**LOC100501585 Monodehydroascorbate reductase homolog1 in Zea mays**

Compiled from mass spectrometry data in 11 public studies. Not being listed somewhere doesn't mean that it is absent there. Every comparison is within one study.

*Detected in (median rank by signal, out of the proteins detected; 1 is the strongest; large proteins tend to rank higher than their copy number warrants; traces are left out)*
  root | rank 83 of 1000 (5 studies, 62 to 120)
  root (Zea mays with Herbaspirillum seropedicae) | rank 130 of 1000 (1 study)
  leaf | rank 190 of 1500 (3 studies, 100 to 350)
  callus | rank 690 of 1400 (1 study)

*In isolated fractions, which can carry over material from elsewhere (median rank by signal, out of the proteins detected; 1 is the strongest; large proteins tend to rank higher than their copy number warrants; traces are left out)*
  leaf, depleted of abundant proteins | rank 110 of 2100 (1 study)
  root apoplast, apoplastic fluid | rank 150 of 1200 (1 study)
  root, soluble fraction | rank 180 of 1100 (1 study)

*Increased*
  callus induced in culture from immature zygotic embryos of maize Tuxpeño VS-535 vs immature zygotic embryos of maize Tuxpeño VS-535 | callus induced from immature embryo (one month) vs immature embryo | quantified only in Callus from immature (n=3)
  RuBisCO-depleted leaf extracts of maize inbred B73 | drought (10 days) vs well-watered, in inbred B73 | 1.5× (n=3)

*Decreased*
  leaves of popcorn maize seedlings of the osmotic-sensitive inbred line 1877-3 | PEG osmotic stress vs control in sensitive line | 1.6× (n=3)